## Bos taurus XPNPEP1, Xaa-Pro aminopeptidase 1 [Q1JPJ2]

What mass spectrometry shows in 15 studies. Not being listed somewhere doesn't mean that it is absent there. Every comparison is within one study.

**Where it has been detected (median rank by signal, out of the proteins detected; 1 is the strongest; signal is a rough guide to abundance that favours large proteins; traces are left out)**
- kidney; no. 520 of 5200 (1 study)
- submandibular gland; no. 420 of 3100 (1 study)
- granulosa cells; no. 520 of 4100 (1 study)
- arcuate nucleus; no. 750 of 4300 (1 study)
- testis; no. 930 of 4400 (1 study)
- liver; no. 390 of 720 (1 study)
- milk somatic cells; no. 700 of 1500 (1 study)
- myoblasts; no. 1300 of 4800 (1 study)
- rumen epithelium; no. 1100 of 3000 (1 study)
- corpus luteum; no. 960 of 1700 (1 study)
- blastocyst; no. 1100 of 2000 (1 study)
- MDBK cells (Bos taurus with Caprine alphaherpesvirus 1); no. 1600 of 3100 (1 study)
- MDBK cells; no. 1600 of 3100 (1 study)
- anterior pituitary; no. 2100 of 3800 (1 study)

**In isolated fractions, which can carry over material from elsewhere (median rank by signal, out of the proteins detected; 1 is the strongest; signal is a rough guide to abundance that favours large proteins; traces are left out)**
- lens cortex, insoluble fraction; no. 230 of 1200 (1 study)
- lens cortex, soluble fraction; no. 190 of 710 (1 study)

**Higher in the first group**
- heat inactivation after EV depletion vs no heat inactivation, in small extracellular vesicles isolated by ultracentrifugation from foetal bovine serum: 4.9× (n=3)
- heat inactivation after EV depletion vs heat inactivation before EV depletion, in small extracellular vesicles isolated by ultracentrifugation from foetal bovine serum: 4.2× (n=3)

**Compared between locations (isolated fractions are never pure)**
- outer cortex region 2 vs inner cortex, in insoluble fraction of lens cortex fiber cells from bovine lenses: 1.6× lower (n=4)